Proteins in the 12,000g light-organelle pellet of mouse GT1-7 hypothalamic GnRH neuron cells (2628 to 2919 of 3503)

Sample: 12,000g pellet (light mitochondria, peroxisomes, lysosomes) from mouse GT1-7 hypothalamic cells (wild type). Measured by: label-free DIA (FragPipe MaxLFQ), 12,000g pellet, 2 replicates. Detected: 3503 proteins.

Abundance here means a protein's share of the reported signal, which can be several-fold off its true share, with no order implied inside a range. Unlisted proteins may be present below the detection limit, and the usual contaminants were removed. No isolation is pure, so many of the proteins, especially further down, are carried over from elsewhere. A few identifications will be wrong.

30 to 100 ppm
Symbol	Protein	Known location
Abhd17b	Alpha/beta hydrolase domain-containing protein 17B	cell membrane and recycling endosome membrane
Acad10	Acyl-CoA dehydrogenase family member 10	
Adh5	Alcohol dehydrogenase class-3	cytoplasm
Ahcy	Adenosylhomocysteinase	cytoplasm and melanosome
Akt1	RAC-alpha serine/threonine-protein kinase	cytoplasm and nucleus
Ap1s2	AP-1 complex subunit sigma-2	Golgi and cytoplasmic vesicle membrane
Apbb1ip	Amyloid beta A4 precursor protein-binding family B member 1-interacting protein	cell membrane and cell projection
Api5	Apoptosis inhibitor 5	nucleus and cytoplasm
Araf	Serine/threonine-protein kinase A-Raf	
Arfrp1	ADP-ribosylation factor-related protein 1	Golgi
Atrn	Attractin	cell membrane
Bloc1s4	Biogenesis of lysosome-related organelles complex 1 subunit 4	cytoplasm
Bmper	BMP-binding endothelial regulator protein	secreted
Cc2d1b	Coiled-coil and C2 domain-containing protein 1B	nucleus
Cdkn2c	Cyclin-dependent kinase 4 inhibitor C	
Cep170	Centrosomal protein of 170 kDa	cytoplasm and cytoskeleton
Chtop	Chromatin target of PRMT1 protein	nucleus and nucleolus
Cmtr1	Cap-specific mRNA (nucleoside-2'-O-)-methyltransferase 1	nucleus
Cnot3	CCR4-NOT transcription complex subunit 3	nucleus and cytoplasm
Cp	Ceruloplasmin	secreted
Crkl	Crk-like protein	
Cstf2	Cleavage stimulation factor subunit 2	nucleus
Dctn5	Dynactin subunit 5	cytoplasm and cytoskeleton
Ddhd2	Triacylglycerol hydrolase DDHD2	cytoplasm and cytosol
Dhfr	Dihydrofolate reductase	mitochondrion and cytoplasm
Dhx36	ATP-dependent DNA/RNA helicase DHX36	nucleus and cytoplasm
Dpp7	Dipeptidyl peptidase 2	lysosome and cytoplasmic vesicle
Ecm1	Extracellular matrix protein 1	secreted and extracellular space
Eif2ak3	Eukaryotic translation initiation factor 2-alpha kinase 3	endoplasmic reticulum
Epb41l5	Band 4.1-like protein 5	cytoplasm and cell junction
Exosc4	Exosome complex component RRP41	cytoplasm and nucleus
Fam91a1	Protein FAM91A1	Golgi and cytoplasmic vesicle
Frmd4b	FERM domain-containing protein 4B	cytoplasm and cytoskeleton
Fut11	GDP-fucose protein O-fucosyltransferase 4	endoplasmic reticulum
Gak	Cyclin-G-associated kinase	cytoplasm and perinuclear region
Gfm2	Ribosome-releasing factor 2, mitochondrial	mitochondrion
Gga2	ADP-ribosylation factor-binding protein GGA2	Golgi and endosome membrane
Gigyf2	GRB10-interacting GYF protein 2	
Glmn	Glomulin	
Gphn	Gephyrin	postsynaptic cell membrane and cell membrane
H2bc21	Histone H2B type 2-E	nucleus and chromosome
Hdhd3	Haloacid dehalogenase-like hydrolase domain-containing protein 3	
Hscb	Iron-sulfur cluster co-chaperone protein HscB	cytoplasm and mitochondrion
Jag1	Protein jagged-1	membrane and cell membrane
Laptm4a	Lysosomal-associated transmembrane protein 4A	endomembrane system and cell membrane
Lpcat1	Lysophosphatidylcholine acyltransferase 1	endoplasmic reticulum and Golgi
Lypla1	Acyl-protein thioesterase 1	cytoplasm and cell membrane
Map1a	Microtubule-associated protein 1A	cytoplasm and cytoskeleton
Mdga1	MAM domain-containing glycosylphosphatidylinositol anchor protein 1	cell membrane
Mtor	Serine/threonine-protein kinase mTOR	lysosome and endoplasmic reticulum
Nans	N-acetylneuraminate-9-phosphate synthase	cytoplasm
Nelfe	Negative elongation factor E	nucleus and chromosome
Npr2	Atrial natriuretic peptide receptor 2	cell membrane
Numbl	Numb-like protein	cytoplasm
Obsl1	Obscurin-like protein 1	cytoplasm and perinuclear region
Oxsr1	Serine/threonine-protein kinase OSR1	cytoplasm
Pcnp	PEST proteolytic signal-containing nuclear protein	nucleus
Pdcd5	Programmed cell death protein 5	
Pdp1	[Pyruvate dehydrogenase [acetyl-transferring]]-phosphatase 1, mitochondrial	mitochondrion
Pdxk	Pyridoxal kinase	cytoplasm and cytosol
Pecr	Peroxisomal trans-2-enoyl-CoA reductase	peroxisome
Pola1	DNA polymerase alpha catalytic subunit	nucleus and cytoplasm
Pole4	DNA polymerase epsilon subunit 4	nucleus
Pomgnt2	Protein O-linked-mannose beta-1,4-N-acetylglucosaminyltransferase 2	endoplasmic reticulum
Ppp1r11	E3 ubiquitin-protein ligase PPP1R11	
Ppp3ca	Protein phosphatase 3 catalytic subunit alpha	cytoplasm and cell membrane
Ptpn12	Tyrosine-protein phosphatase non-receptor type 12	cytoplasm and cell junction
Pum1	Pumilio homolog 1	cytoplasm and p-body
Rabl3	Rab-like protein 3	
Rdh13	Retinol dehydrogenase 13	mitochondrion
Renbp	N-acylglucosamine 2-epimerase	
Rmc1	Regulator of MON1-CCZ1 complex	lysosome and late endosome membrane
Rnf213	E3 ubiquitin-protein ligase RNF213	cytoplasm and cytosol
Rnps1	RNA-binding protein with serine-rich domain 1	nucleus and cytoplasm
Safb	Scaffold attachment factor B1	nucleus
Sidt2	SID1 transmembrane family member 2	lysosome and cell membrane
Sipa1l1	Signal-induced proliferation-associated 1-like protein 1	cytoplasm and cytoskeleton
Slc2a6	Solute carrier family 2, facilitated glucose transporter member 6	lysosome
Slc4a7	Sodium bicarbonate cotransporter 3	basolateral cell membrane and apical cell membrane
Slk	STE20-like serine/threonine-protein kinase	cytoplasm
Sptb	Spectrin beta chain, erythrocytic	cytoplasm and cytoskeleton
Supt4h1a	Transcription elongation factor SPT4-A	nucleus
Supt5h	Transcription elongation factor SPT5	nucleus
Tanc1	Protein TANC1	postsynaptic density
Tbca	Tubulin-specific chaperone A	cytoplasm and cytoskeleton
Tcea1	Transcription elongation factor A protein 1	nucleus
Tmub2	Transmembrane and ubiquitin-like domain-containing protein 2	membrane
Top2a	DNA topoisomerase 2-alpha	cytoplasm and nucleus
Tor1b	Torsin-1B	endoplasmic reticulum and nucleus
Trappc11	Trafficking protein particle complex subunit 11	Golgi
Trp53i11	Tumor protein p53-inducible protein 11	membrane
Tsen34	tRNA-splicing endonuclease subunit Sen34	nucleus and nucleolus
Tspan15	Tetraspanin-15	cell membrane and late endosome membrane
Ube3c	Ubiquitin-protein ligase E3C	
Ube4a	Ubiquitin conjugation factor E4 A	cytoplasm
Ubtd1	Ubiquitin domain-containing protein 1	
Washc5	WASH complex subunit 5	cytoplasm and cytosol
Wipi2	WD repeat domain phosphoinositide-interacting protein 2	preautophagosomal structure membrane
Wwp2	NEDD4-like E3 ubiquitin-protein ligase WWP2	nucleus
Xpo5	Exportin-5	nucleus and cytoplasm
Ythdf2	YTH domain-containing family protein 2	cytoplasm and cytosol
Ythdf3	YTH domain-containing family protein 3	cytoplasm and cytosol
Zc3hc1	Zinc finger C3HC-type protein 1	nucleus
Zdhhc6	Palmitoyltransferase ZDHHC6	endoplasmic reticulum

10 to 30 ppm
Gene name	Description	Known location
Aak1	AP2-associated protein kinase 1	cell membrane and membrane
Abcb10	ATP-binding cassette sub-family B member 10, mitochondrial	mitochondrion
Abcc5	ATP-binding cassette sub-family C member 5	basolateral cell membrane and Golgi
Abhd14b	Putative protein-lysine deacylase ABHD14B	cytoplasm and nucleus
Abhd5	1-acylglycerol-3-phosphate O-acyltransferase ABHD5	cytoplasm and lipid droplet
Adcy6	Adenylate cyclase type 6	cell membrane and cell projection
Ak1	Adenylate kinase isoenzyme 1	cytoplasm
Ak4	Adenylate kinase 4, mitochondrial	mitochondrion
Akt1s1	Proline-rich AKT1 substrate 1	cytoplasm and cytosol
Anp32e	Acidic leucine-rich nuclear phosphoprotein 32 family member E	cytoplasm and nucleus
Atic	Bifunctional purine biosynthesis protein ATIC	cytoplasm and cytosol
Atp13a3	Polyamine-transporting ATPase 13A3	recycling endosome membrane and early endosome membrane
Atp9b	Probable phospholipid-transporting ATPase IIB	Golgi
Babam1	BRISC and BRCA1-A complex member 1	cytoplasm and nucleus
Bcat2	Branched-chain-amino-acid aminotransferase, mitochondrial	mitochondrion
Capn1	Calpain-1 catalytic subunit	cytoplasm and cell membrane
Carm1	Histone-arginine methyltransferase CARM1	nucleus and cytoplasm
Casp3	Caspase-3	cytoplasm
Cast	Calpastatin	
Ccdc50	Coiled-coil domain-containing protein 50	cytoplasm
Ccdc91	Coiled-coil domain-containing protein 91	membrane and Golgi
Ccnb1	G2/mitotic-specific cyclin-B1	cytoplasm and nucleus
Cep131	Centrosomal protein of 131 kDa	cytoplasm and cytoskeleton
Cert1	Ceramide transfer protein	cytoplasm and Golgi
Cirbp	Cold-inducible RNA-binding protein	nucleus and nucleoplasm
Commd3	COMM domain-containing protein 3	cytoplasm and nucleus
Cops7a	COP9 signalosome complex subunit 7a	cytoplasm and nucleus
Csk	Tyrosine-protein kinase CSK	cytoplasm and cell membrane
Csnk1g1	Casein kinase I isoform gamma-1	cytoplasm
Cstf1	Cleavage stimulation factor subunit 1	nucleus
Ctdp1	RNA polymerase II subunit A C-terminal domain phosphatase	nucleus and cytoplasm
Ctnnal1	Alpha-catulin	cytoplasm and cytoskeleton
Dctn6	Dynactin subunit 6	cytoplasm and cytoskeleton
Dennd4c	DENN domain-containing protein 4C	cytoplasmic vesicle membrane and cell membrane
Dglucy	D-glutamate cyclase, mitochondrial	mitochondrion
Dip2a	Disco-interacting protein 2 homolog A	cell membrane and mitochondrion
Dnm3	Dynamin-3	cytoplasm and cytoskeleton
Dynlt1	Dynein light chain Tctex-type 1	Golgi and cytoplasm
Ears2	Nondiscriminating glutamyl-tRNA synthetase EARS2, mitochondrial	mitochondrion
Eftud2	116 kDa U5 small nuclear ribonucleoprotein component	nucleus
Eny2	Transcription and mRNA export factor ENY2	nucleus and nucleoplasm
Epb41	Protein 4.1	nucleus and cytoplasm
Fam120c	Constitutive coactivator of PPAR-gamma-like protein 2	
Fam13c	Protein FAM13C	
Fam171a2	Protein FAM171A2	membrane
Fbxl17	F-box/LRR-repeat protein 17	cytoplasm and nucleus
Fbxo6	F-box only protein 6	cytoplasm
Fhl3	Four and a half LIM domains protein 3	nucleus and cytoplasm
Fmo4	Dimethylaniline monooxygenase [N-oxide-forming] 4	microsome membrane and endoplasmic reticulum
Fuca1	Tissue alpha-L-fucosidase	lysosome
Fzd7	Frizzled-7	cell membrane and endosome membrane
Galk1	Galactokinase	
Gapvd1	GTPase-activating protein and VPS9 domain-containing protein 1	membrane and endosome
Gar1	H/ACA ribonucleoprotein complex subunit 1	nucleus and nucleolus
Gatd1	Glutamine amidotransferase-like class 1 domain-containing protein 1	secreted and early endosome
Gdap2	Ganglioside-induced differentiation-associated protein 2	
Gfer	FAD-linked sulfhydryl oxidase ALR	mitochondrion
Gid8	Glucose-induced degradation protein 8 homolog	cytoplasm and nucleus
Glul	Glutamine synthetase	cytoplasm and cytosol
Gmds	GDP-mannose 4,6 dehydratase	
Gnrh1	Progonadoliberin-1	secreted
H2bc18	Histone H2B type 2-B	nucleus and chromosome
Hars2	Histidine--tRNA ligase, mitochondrial	mitochondrion
Hdhd2	Haloacid dehalogenase-like hydrolase domain-containing protein 2	
Iqsec1	IQ motif and SEC7 domain-containing protein 1	cytoplasm and nucleus
Iscu	Iron-sulfur cluster assembly enzyme ISCU	mitochondrion
Isoc2a	Isochorismatase domain-containing protein 2A	cytoplasm and nucleus
Itprid2	Protein ITPRID2	cytoplasm
Jmy	Junction-mediating and -regulatory protein	nucleus and cytoplasmic vesicle
Kcmf1	E3 ubiquitin-protein ligase KCMF1	cytoplasm and late endosome
Kif3b	Kinesin-like protein KIF3B	cytoplasm and cytoskeleton
Krit1	Krev interaction trapped protein 1	cytoplasm and cytoskeleton
Lias	Lipoyl synthase, mitochondrial	mitochondrion
Lig3	DNA ligase 3	nucleus
Limd2	LIM domain-containing protein 2	cytoplasm and nucleus
Lmtk2	Serine/threonine-protein kinase LMTK2	membrane
Lsm14a	Protein LSM14 homolog A	cytoplasm and p-body
Lsm6	U6 snRNA-associated Sm-like protein LSm6	cytoplasm and nucleus
Lsm8	U6 snRNA-associated Sm-like protein LSm8	nucleus
Mad2l1	Mitotic spindle assembly checkpoint protein MAD2A	nucleus and chromosome
Maged1	Melanoma-associated antigen D1	nucleus and cytoplasm
Magoh	Protein mago nashi homolog	nucleus and cytoplasm
Map2	Microtubule-associated protein 2	cytoplasm and cytoskeleton
Map2k3	Dual specificity mitogen-activated protein kinase kinase 3	
Mapk14	Mitogen-activated protein kinase 14	cytoplasm and nucleus
Mapre2	Microtubule-associated protein RP/EB family member 2	cytoplasm and cytoskeleton
Mark2	Serine/threonine-protein kinase MARK2	cell membrane and lateral cell membrane
Memo1	Protein MEMO1	
Mgrn1	E3 ubiquitin-protein ligase MGRN1	early endosome and cytoplasm
Mia2	Melanoma inhibitory activity protein 2	endoplasmic reticulum
Mipep	Mitochondrial intermediate peptidase	mitochondrion
Mmab	Corrinoid adenosyltransferase MMAB	mitochondrion
Mrpl10	Large ribosomal subunit protein uL10m	mitochondrion
Mt2	Metallothionein-2	
Mta2	Metastasis-associated protein MTA2	nucleus
Mtmr10	Myotubularin-related protein 10	
Ncbp1	Nuclear cap-binding protein subunit 1	nucleus and cytoplasm
Nmt2	Glycylpeptide N-tetradecanoyltransferase 2	cytoplasm and membrane
Nop56	Nucleolar protein 56	nucleus and nucleolus
Nt5dc3	5'-nucleotidase domain-containing protein 3	
Nudcd2	NudC domain-containing protein 2	chromosome and centromere
Nup35	Nucleoporin NUP35	nucleus and nuclear pore complex
Nup54	Nuclear pore complex protein Nup54	nucleus and nuclear pore complex
Otud4	OTU domain-containing protein 4	cytoplasm and nucleus
Pard6b	Partitioning defective 6 homolog beta	cytoplasm and cell membrane
Parn	Poly(A)-specific ribonuclease PARN	nucleus and cytoplasm
Pcca	Propionyl-CoA carboxylase alpha chain, mitochondrial	mitochondrion
Pdcd2	Programmed cell death protein 2	nucleus
Pdlim4	PDZ and LIM domain protein 4	cytoplasm and cytoskeleton
Pgm3	Phosphoacetylglucosamine mutase	
Phax	Phosphorylated adapter RNA export protein	nucleus and nucleoplasm
Pik3c3	Phosphatidylinositol 3-kinase catalytic subunit type 3	midbody and late endosome
Pip4k2a	Phosphatidylinositol 5-phosphate 4-kinase type-2 alpha	cell membrane and nucleus
Pkmyt1	Membrane-associated tyrosine- and threonine-specific cdc2-inhibitory kinase	endoplasmic reticulum and Golgi
Plcg1	1-phosphatidylinositol 4,5-bisphosphate phosphodiesterase gamma-1	cell projection and lamellipodium
Plekhh3	Pleckstrin homology domain-containing family H member 3	
Plekho2	Pleckstrin homology domain-containing family O member 2	
Plxna3	Plexin-A3	cell membrane
Pnn	Pinin	nucleus and cell junction
Polr2e	DNA-directed RNA polymerases I, II, and III subunit RPABC1	nucleus and nucleolus
Polr2h	DNA-directed RNA polymerases I, II, and III subunit RPABC3	nucleus and nucleolus
Ppil1	Peptidyl-prolyl cis-trans isomerase-like 1	nucleus
Ppp1r13l	RelA-associated inhibitor	cytoplasm and nucleus
Ppp1r14b	Protein phosphatase 1 regulatory subunit 14B	cytoplasm
Pptc7	Protein phosphatase PTC7 homolog	mitochondrion
Prep	Prolyl endopeptidase	cytoplasm
Prpf8	Pre-mRNA-processing-splicing factor 8	nucleus
Psmf1	Proteasome inhibitor PI31 subunit	cytoplasm and endoplasmic reticulum
Psmg3	Proteasome assembly chaperone 3	
Ptma	Prothymosin alpha	nucleus
Rad21	Double-strand-break repair protein rad21 homolog	nucleus and chromosome
Rbm25	RNA-binding protein 25	nucleus and cytoplasm
Rgs12	Regulator of G-protein signaling 12	nucleus and cytoplasm
Rgs19	Regulator of G-protein signaling 19	membrane
Ric8a	Chaperone Ric-8A	cytoplasm and cell cortex
Rnft1	E3 ubiquitin-protein ligase RNFT1	early endosome membrane
Rnmt	mRNA cap guanine-N(7) methyltransferase	nucleus
Rsl1d1	Ribosomal L1 domain-containing protein 1	nucleus and nucleolus
Septin6	Septin-6	cytoplasm and cytoskeleton
Shc1	SHC-transforming protein 1	cytoplasm and cell junction
Shoc2	Leucine-rich repeat protein SHOC-2	cytoplasm and nucleus
Slc20a2	Sodium-dependent phosphate transporter 2	cell membrane and apical cell membrane
Slc25a40	Mitochondrial glutathione transporter SLC25A40	mitochondrion
Slitrk2	SLIT and NTRK-like protein 2	membrane and cell membrane
Smad2	Mothers against decapentaplegic homolog 2	cytoplasm and nucleus
Smn1	Survival motor neuron protein	nucleus and gem
Smyd3	Histone-lysine N-methyltransferase SMYD3	cytoplasm and nucleus
Snf8	Vacuolar-sorting protein SNF8	cytoplasm and endosome membrane
Snrnp200	U5 small nuclear ribonucleoprotein 200 kDa helicase	nucleus
Snrpa	U1 small nuclear ribonucleoprotein A	nucleus
Snw1	SNW domain-containing protein 1	nucleus
Snx16	Sorting nexin-16	early endosome membrane and late endosome membrane
Snx21	Sorting nexin-21	cytoplasmic vesicle membrane and early endosome membrane
Sphk2	Sphingosine kinase 2	lysosome and cytoplasm
Strip1	Striatin-interacting protein 1	cytoplasm
Supt6h	Transcription elongation factor SPT6	nucleus
Tacc1	Transforming acidic coiled-coil-containing protein 1	cytoplasm and nucleus
Taok2	Serine/threonine-protein kinase TAO2	cytoplasmic vesicle membrane and cytoplasm
Tbl1x	F-box-like/WD repeat-containing protein TBL1X	nucleus
Tcof1	Treacle protein	nucleus and nucleolus
Tgoln1	Trans-Golgi network integral membrane protein 1	cell membrane and Golgi
Thop1	Thimet oligopeptidase	cytoplasm
Tom1l2	TOM1-like protein 2	
Tpcn1	Two pore calcium channel protein 1	lysosome and endosome membrane
Tsc22d2	TSC22 domain family protein 2	
Tsn	Translin	cytoplasm and nucleus
Ttc7a	Tetratricopeptide repeat protein 7A	cytoplasm and cell membrane
Ttc7b	Tetratricopeptide repeat protein 7B	cytoplasm and cytosol
Tubb3	Tubulin beta-3 chain	cytoplasm and cytoskeleton
Tubgcp2	Gamma-tubulin complex component 2	cytoplasm and cytoskeleton
Txnrd2	Thioredoxin reductase 2, mitochondrial	mitochondrion
Ubr5	E3 ubiquitin-protein ligase UBR5	nucleus and cytoplasm
Unc119b	Protein unc-119 homolog B	cell projection and cilium
Unc5c	Netrin receptor UNC5C	cell membrane and cell surface
Uprt	Uracil phosphoribosyltransferase homolog	cytoplasm and nucleus
Usp19	Ubiquitin carboxyl-terminal hydrolase 19	endoplasmic reticulum
Usp4	Ubiquitin carboxyl-terminal hydrolase 4	cytoplasm and nucleus
Vps11	Vacuolar protein sorting-associated protein 11 homolog	late endosome membrane and lysosome
Vps25	Vacuolar protein-sorting-associated protein 25	cytoplasm and endosome membrane
Vps26b	Vacuolar protein sorting-associated protein 26B	cytoplasm and membrane
Vps35l	VPS35 endosomal protein-sorting factor-like	membrane and endosome
Vps51	Vacuolar protein sorting-associated protein 51 homolog	Golgi and recycling endosome
Wasl	Actin nucleation-promoting factor WASL	cytoplasm and cytoskeleton
Wdr13	WD repeat-containing protein 13	nucleus
Wdr47	WD repeat-containing protein 47	cytoplasm and cytoskeleton
Wdr77	Methylosome protein WDR77	nucleus and cytoplasm
Xrcc1	DNA repair protein XRCC1	nucleus and chromosome
Znf598	E3 ubiquitin-protein ligase ZNF598	cytoplasm and cytosol